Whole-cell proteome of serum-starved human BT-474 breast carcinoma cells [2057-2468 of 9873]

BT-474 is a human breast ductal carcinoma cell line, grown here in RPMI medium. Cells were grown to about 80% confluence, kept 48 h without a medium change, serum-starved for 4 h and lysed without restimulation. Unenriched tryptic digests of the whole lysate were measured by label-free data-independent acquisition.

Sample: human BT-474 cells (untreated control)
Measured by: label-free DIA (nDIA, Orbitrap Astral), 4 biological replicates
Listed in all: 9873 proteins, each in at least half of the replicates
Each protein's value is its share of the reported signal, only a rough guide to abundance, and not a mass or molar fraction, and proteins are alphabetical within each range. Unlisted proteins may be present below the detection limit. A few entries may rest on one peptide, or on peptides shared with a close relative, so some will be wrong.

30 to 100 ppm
Symbol	Protein id	Name
AAAS	Q9NRG9	Aladin
ABCB7	O75027	Iron-sulfur clusters transporter ABCB7, mitochondrial
ABCF3	Q9NUQ8	ATP-binding cassette sub-family F member 3
ACAA1	P09110	3-ketoacyl-CoA thiolase, peroxisomal
ACBD5	Q5T8D3	Acyl-CoA-binding domain-containing protein 5
ACO1	P21399	Cytoplasmic aconitate hydratase
ACSS2	Q9NR19	Acetyl-coenzyme A synthetase, cytoplasmic
ACY1	Q03154	Aminoacylase-1
AGR3	Q8TD06	Anterior gradient protein 3
AHCTF1	Q8WYP5	Protein ELYS
AK3	Q9UIJ7	GTP:AMP phosphotransferase AK3, mitochondrial
AKT1	P31749	RAC-alpha serine/threonine-protein kinase
ALDH16A1	Q8IZ83	Aldehyde dehydrogenase family 16 member A1
ALDH1A1	P00352	Aldehyde dehydrogenase 1A1
ALDH3B1	P43353	Aldehyde dehydrogenase family 3 member B1
ALDH5A1	P51649	Succinate-semialdehyde dehydrogenase, mitochondrial
ANKRD17	O75179	Ankyrin repeat domain-containing protein 17
AP1M1	Q9BXS5	AP-1 complex subunit mu-1
APOO	Q9BUR5	MICOS complex subunit MIC26
ARFGEF2	Q9Y6D5	Brefeldin A-inhibited guanine nucleotide-exchange protein 2
ARHGAP17	Q68EM7	Rho GTPase-activating protein 17
ARHGAP35	Q9NRY4	Rho GTPase-activating protein 35
ARMC10	Q8N2F6	Armadillo repeat-containing protein 10
ARRB1	P49407	Beta-arrestin-1
ASL	P04424	Argininosuccinate lyase
ASPSCR1	Q9BZE9	Tether containing UBX domain for GLUT4
ASS1	P00966	Argininosuccinate synthase
ATF1	P18846	Cyclic AMP-dependent transcription factor ATF-1
ATP13A1	Q9HD20	Endoplasmic reticulum transmembrane helix translocase
ATP2A3	Q93084	Sarcoplasmic/endoplasmic reticulum calcium ATPase 3
ATP6V0A1	Q93050	V-type proton ATPase 116 kDa subunit a 1
ATP6V1C1	P21283	V-type proton ATPase subunit C 1
ATP6V1H	Q9UI12	V-type proton ATPase subunit H
ATXN7L3B	Q96GX2	Ataxin-7-like protein 3B
B4GALT1	P15291	Beta-1,4-galactosyltransferase 1
BAD	Q92934	Bcl2-associated agonist of cell death
BCL2L13	Q9BXK5	Bcl-2-like protein 13
BCS1L	Q9Y276	Mitochondrial chaperone BCS1
BDH1	Q02338	D-beta-hydroxybutyrate dehydrogenase, mitochondrial
BICD1	Q96G01	Protein bicaudal D homolog 1
BID	P55957	BH3-interacting domain death agonist
BUD31	P41223	Protein BUD31 homolog
C11orf68	Q9H3H3	UPF0696 protein C11orf68
C12orf57	Q99622	Protein C10
CAMK2G	Q13555	Calcium/calmodulin-dependent protein kinase type II subunit gamma
CASK	O14936	Peripheral plasma membrane protein CASK
CASP8	Q14790	Caspase-8
CAST	P20810	Calpastatin
CBX1	P83916	Chromobox protein homolog 1
CCNK	O75909	Cyclin-K
CD2BP2	O95400	CD2 antigen cytoplasmic tail-binding protein 2
CDC23	Q9UJX2	Cell division cycle protein 23 homolog
CDC27	P30260	Cell division cycle protein 27 homolog
CDC73	Q6P1J9	Parafibromin
CDIPT	O14735	CDP-diacylglycerol--inositol 3-phosphatidyltransferase
CDK11B	P21127	Cyclin-dependent kinase 11B
CDK16	Q00536	Cyclin-dependent kinase 16
CDK5	Q00535	Cyclin-dependent kinase 5
CDK9	P50750	Cyclin-dependent kinase 9
CENPF	P49454	Centromere protein F
CHRAC1	Q9NRG0	Chromatin accessibility complex protein 1
CLASP1	Q7Z460	CLIP-associating protein 1
CLPTM1	O96005	Putative lipid scramblase CLPTM1
CMC2	Q9NRP2	COX assembly mitochondrial protein 2 homolog
CNOT2	Q9NZN8	CCR4-NOT transcription complex subunit 2
CNOT7	Q9UIV1	CCR4-NOT transcription complex subunit 7
CNP	P09543	2',3'-cyclic-nucleotide 3'-phosphodiesterase
COA3	Q9Y2R0	Cytochrome c oxidase assembly factor 3 homolog, mitochondrial
COASY	Q13057	Bifunctional coenzyme A synthase
COG6	Q9Y2V7	Conserved oligomeric Golgi complex subunit 6
COMMD4	Q9H0A8	COMM domain-containing protein 4
COPS3	Q9UNS2	COP9 signalosome complex subunit 3
CORO1A	P31146	Coronin-1A
COX17	Q14061	Cytochrome c oxidase copper chaperone
COX6A1	P12074	Cytochrome c oxidase subunit 6A1, mitochondrial
CPPED1	Q9BRF8	Serine/threonine-protein phosphatase CPPED1
CPSF2	Q9P2I0	Cleavage and polyadenylation specificity factor subunit 2
CPT2	P23786	Carnitine O-palmitoyltransferase 2, mitochondrial
CSNK1D	P48730	Casein kinase I isoform delta
CSNK2A2	P19784	Casein kinase II subunit alpha'
CTPS1	P17812	CTP synthase 1
CTSC	P53634	Dipeptidyl peptidase 1
CUL1	Q13616	Cullin-1
CUL2	Q13617	Cullin-2
CUL5	Q93034	Cullin-5
DAG1	Q14118	Dystroglycan 1
DBR1	Q9UK59	Lariat debranching enzyme
DCK	P27707	Deoxycytidine kinase
DDI2	Q5TDH0	Protein DDI1 homolog 2
DDX41	Q9UJV9	Probable ATP-dependent RNA helicase DDX41
DDX54	Q8TDD1	ATP-dependent RNA helicase DDX54
DHTKD1	Q96HY7	2-oxoadipate dehydrogenase complex component E1
DHX30	Q7L2E3	ATP-dependent RNA helicase DHX30
DHX36	Q9H2U1	ATP-dependent DNA/RNA helicase DHX36
DIP2B	Q9P265	Disco-interacting protein 2 homolog B
DNAAF5	Q86Y56	Dynein axonemal assembly factor 5
DNAJB6	O75190	DnaJ homolog subfamily B member 6
DNAJC10	Q8IXB1	DnaJ homolog subfamily C member 10
DNAJC11	Q9NVH1	DnaJ homolog subfamily C member 11
DNASE2	O00115	Deoxyribonuclease-2-alpha
DPM3	Q9P2X0	Dolichol-phosphate mannosyltransferase subunit 3
DPP7	Q9UHL4	Dipeptidyl peptidase 2
DPP9	Q86TI2	Dipeptidyl peptidase 9
DPYSL2	Q16555	Dihydropyrimidinase-related protein 2
DRAP1	Q14919	Dr1-associated corepressor
DRG2	P55039	Developmentally-regulated GTP-binding protein 2
DSG2	Q14126	Desmoglein-2
DTD1	Q8TEA8	D-aminoacyl-tRNA deacylase 1
DUSP12	Q9UNI6	Dual specificity protein phosphatase 12
EBP	Q15125	3-beta-hydroxysteroid-Delta(8),Delta(7)-isomerase
ECPAS	Q5VYK3	Proteasome adapter and scaffold protein ECM29
ECSIT	Q9BQ95	Evolutionarily conserved signaling intermediate in Toll pathway, mitochondrial
EEA1	Q15075	Early endosome antigen 1
EIF2B1	Q14232	Translation initiation factor eIF2B subunit alpha
EIF2B3	Q9NR50	Translation initiation factor eIF2B subunit gamma
ELP1	O95163	Elongator complex protein 1
EMC2	Q15006	ER membrane protein complex subunit 2
EMC3	Q9P0I2	ER membrane protein complex subunit 3
EMC4	Q5J8M3	ER membrane protein complex subunit 4
EMG1	Q92979	Ribosomal RNA small subunit methyltransferase NEP1
ENSA	O43768	Alpha-endosulfine
EPCAM	P16422	Epithelial cell adhesion molecule
ESD	P10768	S-formylglutathione hydrolase
EXOSC9	Q06265	Exosome complex component RRP45
FAM136A	Q96C01	Protein FAM136A
FAM50A	Q14320	Protein FAM50A
FECH	P22830	Ferrochelatase, mitochondrial
FLOT1	O75955	Flotillin-1
FLYWCH2	Q96CP2	FLYWCH family member 2
FN3KRP	Q9HA64	Ketosamine-3-kinase
FNTA	P49354	Protein farnesyltransferase/geranylgeranyltransferase type-1 subunit alpha
FOXRED1	Q96CU9	FAD-dependent oxidoreductase domain-containing protein 1
GADD45GIP1	Q8TAE8	Large ribosomal subunit protein mL64
GALE	Q14376	UDP-glucose 4-epimerase
GALNT13	Q8IUC8	Polypeptide N-acetylgalactosaminyltransferase 13
GHITM	Q9H3K2	Growth hormone-inducible transmembrane protein
GIGYF2	Q6Y7W6	GRB10-interacting GYF protein 2
GLRX5	Q86SX6	Glutaredoxin-related protein 5, mitochondrial
GMPR2	Q9P2T1	GMP reductase 2
GNAQ	P50148	Guanine nucleotide-binding protein G(q) subunit alpha
GNG5	P63218	Guanine nucleotide-binding protein G(I)/G(S)/G(O) subunit gamma-5
GOLPH3	Q9H4A6	Golgi phosphoprotein 3
GPN1	Q9HCN4	GPN-loop GTPase 1
GPX4	P36969	Phospholipid hydroperoxide glutathione peroxidase GPX4
GPX8	Q8TED1	Probable glutathione peroxidase 8
GSTT2	P0CG29	Glutathione S-transferase theta-2
GTF3C2	Q8WUA4	General transcription factor 3C polypeptide 2
GTF3C4	Q9UKN8	General transcription factor 3C polypeptide 4
GTF3C5	Q9Y5Q8	General transcription factor 3C polypeptide 5
GUK1	Q16774	Guanylate kinase
GYG1	P46976	Glycogenin-1
H3C15	Q71DI3	Histone H3.2
HACD2	Q6Y1H2	Very-long-chain (3R)-3-hydroxyacyl-CoA dehydratase 2
HAGH	Q16775	Hydroxyacylglutathione hydrolase, mitochondrial
HDDC2	Q7Z4H3	5'-deoxynucleotidase HDDC2
HDHD5	Q9BXW7	Haloacid dehalogenase-like hydrolase domain-containing 5
HDX	Q7Z353	Highly divergent homeobox
HEXA	P06865	Beta-hexosaminidase subunit alpha
HNRNPH2	P55795	Heterogeneous nuclear ribonucleoprotein H2
HS1BP3	Q53T59	HCLS1-binding protein 3
HSD17B8	Q92506	(3R)-3-hydroxyacyl-CoA dehydrogenase
IGF2R	P11717	Cation-independent mannose-6-phosphate receptor
ILK	Q13418	Scaffold protein ILK
ILKAP	Q9H0C8	Integrin-linked kinase-associated serine/threonine phosphatase 2C
IRF2BP2	Q7Z5L9	Interferon regulatory factor 2-binding protein 2
IRF2BPL	Q9H1B7	Probable E3 ubiquitin-protein ligase IRF2BPL
ITCH	Q96J02	E3 ubiquitin-protein ligase Itchy homolog
KDELR2	P33947	ER lumen protein-retaining receptor 2
KLC4	Q9NSK0	Kinesin light chain 4
KPNA5	O15131	Importin subunit alpha-6
KPNA6	O60684	Importin subunit alpha-7
LARP4	Q71RC2	La-related protein 4
LARP4B	Q92615	La-related protein 4B
LCMT1	Q9UIC8	Leucine carboxyl methyltransferase 1
LDHAL6B	Q9BYZ2	L-lactate dehydrogenase A-like 6B
LEMD3	Q9Y2U8	Inner nuclear membrane protein Man1
LIN7A	O14910	Protein lin-7 homolog A
LLPH	Q9BRT6	Protein LLP homolog
LNPEP	Q9UIQ6	Leucyl-cystinyl aminopeptidase
LSG1	Q9H089	Large subunit GTPase 1 homolog
LSM1	O15116	U6 snRNA-associated Sm-like protein LSm1
LSM7	Q9UK45	U6 snRNA-associated Sm-like protein LSm7
LYPLA2	O95372	Acyl-protein thioesterase 2
MACROD1	Q9BQ69	ADP-ribose glycohydrolase MACROD1
MANF	P55145	Mesencephalic astrocyte-derived neurotrophic factor
MAP1LC3B2/MAP1LC3B	A6NCE7	Microtubule-associated protein 1 light chain 3 beta 2
MAP2K2	P36507	Dual specificity mitogen-activated protein kinase kinase 2
MAPK14	Q16539	Mitogen-activated protein kinase 14
MARCKSL1	P49006	MARCKS-related protein
MED1	Q15648	Mediator of RNA polymerase II transcription subunit 1
MEMO1	Q9Y316	Protein MEMO1
METAP1	P53582	Methionine aminopeptidase 1
METTL3	Q86U44	N(6)-adenosine-methyltransferase catalytic subunit METTL3
MFF	Q9GZY8	Mitochondrial fission factor
MGST2	Q99735	Microsomal glutathione S-transferase 2
MIPEP	Q99797	Mitochondrial intermediate peptidase
MISP	Q8IVT2	Mitotic interactor and substrate of PLK1
MLYCD	O95822	Malonyl-CoA decarboxylase, mitochondrial
MMTAG2	Q9BU76	Multiple myeloma tumor-associated protein 2
MOV10	Q9HCE1	Helicase MOV-10
MPI	P34949	Mannose-6-phosphate isomerase
MRPL10	Q7Z7H8	Large ribosomal subunit protein uL10m
MRPL16	Q9NX20	Large ribosomal subunit protein uL16m
MRPL20	Q9BYC9	Large ribosomal subunit protein bL20m
MRPL21	Q7Z2W9	Large ribosomal subunit protein bL21m
MRPL22	Q9NWU5	Large ribosomal subunit protein uL22m
MRPL28	Q13084	Large ribosomal subunit protein bL28m
MRPL53	Q96EL3	Large ribosomal subunit protein mL53
MRPS15	P82914	Small ribosomal subunit protein uS15m
MRPS31	Q92665	Small ribosomal subunit protein mS31
MRPS9	P82933	Small ribosomal subunit protein uS9m
MTA3	Q9BTC8	Metastasis-associated protein MTA3
MTHFD1L	Q6UB35	Monofunctional C1-tetrahydrofolate synthase, mitochondrial
MTOR	P42345	Serine/threonine-protein kinase mTOR
MYO5B	Q9ULV0	Unconventional myosin-Vb
NAA40	Q86UY6	N-alpha-acetyltransferase 40
NCAPH	Q15003	Condensin complex subunit 2
NCBP2	P52298	Nuclear cap-binding protein subunit 2
NCEH1	Q6PIU2	Neutral cholesterol ester hydrolase 1
NDUFA6	P56556	NADH dehydrogenase [ubiquinone] 1 alpha subcomplex subunit 6
NDUFAB1	O14561	Acyl carrier protein, mitochondrial
NDUFAF2	Q8N183	NADH dehydrogenase [ubiquinone] 1 alpha subcomplex assembly factor 2
NDUFB1	O75438	NADH dehydrogenase [ubiquinone] 1 beta subcomplex subunit 1
NDUFB9	Q9Y6M9	NADH dehydrogenase [ubiquinone] 1 beta subcomplex subunit 9
NDUFS4	O43181	NADH dehydrogenase [ubiquinone] iron-sulfur protein 4, mitochondrial
NDUFS5	O43920	NADH dehydrogenase [ubiquinone] iron-sulfur protein 5
NELFA	Q9H3P2	Negative elongation factor A
NELFCD	Q8IXH7	Negative elongation factor C/D
NELFE	P18615	Negative elongation factor E
NEMF	O60524	Ribosome quality control complex subunit NEMF
NENF	Q9UMX5	Neudesin
NEU1	Q99519	Sialidase-1
NFU1	Q9UMS0	NFU1 iron-sulfur cluster scaffold homolog, mitochondrial
NME3	Q13232	Nucleoside diphosphate kinase 3
NOL11	Q9H8H0	Nucleolar protein 11
NOP9	Q86U38	Nucleolar protein 9
NPEPL1	Q8NDH3	Probable aminopeptidase NPEPL1
NRBP1	Q9UHY1	Nuclear receptor-binding protein
NSA2	O95478	Ribosome biogenesis protein NSA2 homolog
NTMT1	Q9BV86	N-terminal Xaa-Pro-Lys N-methyltransferase 1
NTPCR	Q9BSD7	Cancer-related nucleoside-triphosphatase
NUCB2	P80303	Nucleobindin-2
NUDT1	P36639	Oxidized purine nucleoside triphosphate hydrolase
NUDT16	Q96DE0	U8 snoRNA-decapping enzyme
NUDT3	O95989	Diphosphoinositol polyphosphate phosphohydrolase 1
NUDT4B	A0A024RBG1	Diphosphoinositol polyphosphate phosphohydrolase NUDT4B
NUFIP2	Q7Z417	FMR1-interacting protein NUFIP2
NUP160	Q12769	Nuclear pore complex protein Nup160
NUP35	Q8NFH5	Nucleoporin NUP35
NUP37	Q8NFH4	Nucleoporin Nup37
NUP85	Q9BW27	Nuclear pore complex protein Nup85
NXF1	Q9UBU9	Nuclear RNA export factor 1
OAS2	P29728	2'-5'-oligoadenylate synthase 2
OSBPL9	Q96SU4	Oxysterol-binding protein-related protein 9
OSTF1	Q92882	Osteoclast-stimulating factor 1
P4HA1	P13674	Prolyl 4-hydroxylase subunit alpha-1
PACSIN3	Q9UKS6	Protein kinase C and casein kinase substrate in neurons protein 3
PAF1	Q8N7H5	RNA polymerase II-associated factor 1 homolog
PAM16	Q9Y3D7	Mitochondrial import inner membrane translocase subunit TIM16
PC	P11498	Pyruvate carboxylase, mitochondrial
PCCA	P05165	Propionyl-CoA carboxylase alpha chain, mitochondrial
PDHX	O00330	Pyruvate dehydrogenase protein X component, mitochondrial
PDPR	Q8NCN5	Pyruvate dehydrogenase phosphatase regulatory subunit, mitochondrial
PDS5B	Q9NTI5	Sister chromatid cohesion protein PDS5 homolog B
PEF1	Q9UBV8	Peflin
PELP1	Q8IZL8	Proline-, glutamic acid- and leucine-rich protein 1
PFN3	P60673	Profilin-3
PGM1	P36871	Phosphoglucomutase-1
PGM2	Q96G03	Phosphopentomutase
PHPT1	Q9NRX4	14 kDa phosphohistidine phosphatase
PIGU	Q9H490	GPI-anchor transamidase component PIGU
PKN1	Q16512	Serine/threonine-protein kinase N1
PLP2	Q04941	Proteolipid protein 2
PLXNB2	O15031	Plexin-B2
PNPLA8	Q9NP80	Calcium-independent phospholipase A2-gamma
PNPO	Q9NVS9	Pyridoxine-5'-phosphate oxidase
POF1B	Q8WVV4	Protein POF1B
POFUT1	Q9H488	GDP-fucose protein O-fucosyltransferase 1
POLR2C	P19387	DNA-directed RNA polymerase II subunit RPB3
POLR2G	P62487	DNA-directed RNA polymerase II subunit RPB7
POP1	Q99575	Ribonucleases P/MRP protein subunit POP1
PPCS	Q9HAB8	Phosphopantothenate--cysteine ligase
PPIC	P45877	Peptidyl-prolyl cis-trans isomerase C
PPIE	Q9UNP9	Peptidyl-prolyl cis-trans isomerase E
PPIG	Q13427	Peptidyl-prolyl cis-trans isomerase G
PPL	O60437	Periplakin
PPP3CA	Q08209	Protein phosphatase 3 catalytic subunit alpha
PPP4R1	Q8TF05	Serine/threonine-protein phosphatase 4 regulatory subunit 1
PRAF2	O60831	PRA1 family protein 2
PREB	Q9HCU5	Guanine nucleotide-exchange factor SEC12
PRIM2	P49643	DNA primase large subunit
PRKACG	P22612	cAMP-dependent protein kinase catalytic subunit gamma
PRKAG1	P54619	5'-AMP-activated protein kinase subunit gamma-1
PRRC2A	P48634	Protein PRRC2A
PSMG2	Q969U7	Proteasome assembly chaperone 2
PTBP2	Q9UKA9	Polypyrimidine tract-binding protein 2
PTBP3	O95758	Polypyrimidine tract-binding protein 3
PTGR1	Q14914	Prostaglandin reductase 1
PTK2	Q05397	Focal adhesion kinase 1
PTMS	P20962	Parathymosin
PURB	Q96QR8	Transcriptional regulator protein Pur-beta
QTRT1	Q9BXR0	Queuine tRNA-ribosyltransferase catalytic subunit 1
RAB11FIP1	Q6WKZ4	Rab11 family-interacting protein 1
RAB3GAP1	Q15042	Rab3 GTPase-activating protein catalytic subunit
RAB3GAP2	Q9H2M9	Rab3 GTPase-activating protein non-catalytic subunit
RAB9A	P51151	Ras-related protein Rab-9A
RANBP2	P49792	E3 SUMO-protein ligase RanBP2
RBBP5	Q15291	Retinoblastoma-binding protein 5
RBM28	Q9NW13	RNA-binding protein 28
RBM34	P42696	RNA-binding protein 34
RBM42	Q9BTD8	RNA-binding protein 42
RCN2	Q14257	Reticulocalbin-2
RDH14	Q9HBH5	Retinol dehydrogenase 14
RING1	Q06587	E3 ubiquitin-protein ligase RING1
RIOX1	Q9H6W3	Ribosomal oxygenase 1
RMND1	Q9NWS8	Required for meiotic nuclear division protein 1 homolog
RNF114	Q9Y508	E3 ubiquitin-protein ligase RNF114
ROCK1	Q13464	Rho-associated protein kinase 1
ROCK2	O75116	Rho-associated protein kinase 2
RPE	Q96AT9	Ribulose-phosphate 3-epimerase
RPP30	P78346	Ribonuclease P protein subunit p30
RPRD1B	Q9NQG5	Regulation of nuclear pre-mRNA domain-containing protein 1B
RPS6KA3	P51812	Ribosomal protein S6 kinase alpha-3
RPS6KB1	P23443	Ribosomal protein S6 kinase beta-1
RRP1	P56182	Ribosomal RNA processing protein 1 homolog A
RRP9	O43818	U3 small nucleolar RNA-interacting protein 2
RTCA	O00442	RNA 3'-terminal phosphate cyclase
RUFY1	Q96T51	RUN and FYVE domain-containing protein 1
RWDD1	Q9H446	RWD domain-containing protein 1
RWDD4	Q6NW29	RWD domain-containing protein 4
SAP30BP	Q9UHR5	SAP30-binding protein
SARS2	Q9NP81	Serine--tRNA ligase, mitochondrial
SART1	O43290	U4/U6.U5 tri-snRNP-associated protein 1
SCYL2	Q6P3W7	SCY1-like protein 2
SEC63	Q9UGP8	Translocation protein SEC63 homolog
SEPTIN8	Q92599	Septin-8
SERPINB1	P30740	Leukocyte elastase inhibitor
SFN	P31947	14-3-3 protein sigma
SH3GL1	Q99961	Endophilin-A2
SH3GLB2	Q9NR46	Endophilin-B2
SHMT1	P34896	Serine hydroxymethyltransferase, cytosolic
SLK	Q9H2G2	STE20-like serine/threonine-protein kinase
SMAP1	Q8IYB5	Stromal membrane-associated protein 1
SNAP29	O95721	Synaptosomal-associated protein 29
SNAPIN	O95295	SNARE-associated protein Snapin
SNRPF	P62306	Small nuclear ribonucleoprotein F
SPAG9	O60271	C-Jun-amino-terminal kinase-interacting protein 4
SSH3	Q8TE77	Protein phosphatase Slingshot homolog 3
STAG2	Q8N3U4	Cohesin subunit SA-2
STAG3	Q9UJ98	Cohesin subunit SA-3
STOM	P27105	Stomatin
STRBP	Q96SI9	Spermatid perinuclear RNA-binding protein
STXBP3	O00186	Syntaxin-binding protein 3
SUPT4H1	P63272	Transcription elongation factor SPT4
SWAP70	Q9UH65	Switch-associated protein 70
SYMPK	Q92797	Symplekin
SYNE2	Q8WXH0	Nesprin-2
SYNGR1	O43759	Synaptogyrin-1
TATDN1	Q6P1N9	Deoxyribonuclease TATDN1
TBC1D15	Q8TC07	TBC1 domain family member 15
TBC1D9B	Q66K14	TBC1 domain family member 9B
TBL1X	O60907	F-box-like/WD repeat-containing protein TBL1X
TBL2	Q9Y4P3	Transducin beta-like protein 2
TBL3	Q12788	Transducin beta-like protein 3
THOC1	Q96FV9	THO complex subunit 1
THOP1	P52888	Thimet oligopeptidase
THYN1	Q9P016	Thymocyte nuclear protein 1
TIMM10B	Q9Y5J6	Mitochondrial import inner membrane translocase subunit Tim10 B
TIMM21	Q9BVV7	Mitochondrial import inner membrane translocase subunit Tim21
TIMM8B	Q9Y5J9	Mitochondrial import inner membrane translocase subunit Tim8 B
TIPRL	O75663	TIP41-like protein
TMA7B	A0A024R1R8	Translation machinery-associated protein 7B
TMED3	Q9Y3Q3	Transmembrane emp24 domain-containing protein 3
TMED4	Q7Z7H5	Transmembrane emp24 domain-containing protein 4
TMEM97	Q5BJF2	Sigma intracellular receptor 2
TMX3	Q96JJ7	Protein disulfide-isomerase TMX3
TOMM5	Q8N4H5	Mitochondrial import receptor subunit TOM5 homolog
TOR1AIP2	Q8NFQ8	Torsin-1A-interacting protein 2
TP53BP1	Q12888	TP53-binding protein 1
TPX2	Q9ULW0	Targeting protein for Xklp2
TRAM1	Q15629	Translocating chain-associated membrane protein 1
TRAPPC4	Q9Y296	Trafficking protein particle complex subunit 4
TRIP11	Q15643	Thyroid receptor-interacting protein 11
TRIP12	Q14669	E3 ubiquitin-protein ligase TRIP12
TSEN34	Q9BSV6	tRNA-splicing endonuclease subunit Sen34
TSPO	P30536	Translocator protein
TSTD1	Q8NFU3	Thiosulfate:glutathione sulfurtransferase
TYMS	P04818	Thymidylate synthase
UBA5	Q9GZZ9	Ubiquitin-like modifier-activating enzyme 5
UBE2V2	Q15819	Ubiquitin-conjugating enzyme E2 variant 2
UBE3A	Q05086	Ubiquitin-protein ligase E3A
UCHL3	P15374	Ubiquitin carboxyl-terminal hydrolase isozyme L3
UQCC1	Q9NVA1	Ubiquinol-cytochrome c reductase complex assembly factor 1
USP15	Q9Y4E8	Ubiquitin carboxyl-terminal hydrolase 15
USP39	Q53GS9	Ubiquitin carboxyl-terminal hydrolase 39
USP47	Q96K76	Ubiquitin carboxyl-terminal hydrolase 47
USP8	P40818	Ubiquitin carboxyl-terminal hydrolase 8
USP9X	Q93008	Ubiquitin carboxyl-terminal hydrolase 9X
UTP15	Q8TED0	U3 small nucleolar RNA-associated protein 15 homolog
VASP	P50552	Vasodilator-stimulated phosphoprotein
VAV2	P52735	Guanine nucleotide exchange factor VAV2
VPS26B	Q4G0F5	Vacuolar protein sorting-associated protein 26B
VPS52	Q8N1B4	Vacuolar protein sorting-associated protein 52 homolog
VWA8	A3KMH1	von Willebrand factor A domain-containing protein 8
YAP1	P46937	Transcriptional coactivator YAP1
YARS2	Q9Y2Z4	Tyrosine--tRNA ligase, mitochondrial
YTHDF2	Q9Y5A9	YTH domain-containing family protein 2
ZC3H15	Q8WU90	Zinc finger CCCH domain-containing protein 15
ZFR	Q96KR1	Zinc finger RNA-binding protein
ZNF326	Q5BKZ1	DBIRD complex subunit ZNF326
ZNF345	Q14585	Zinc finger protein 345
ZNRD2	O60232	Protein ZNRD2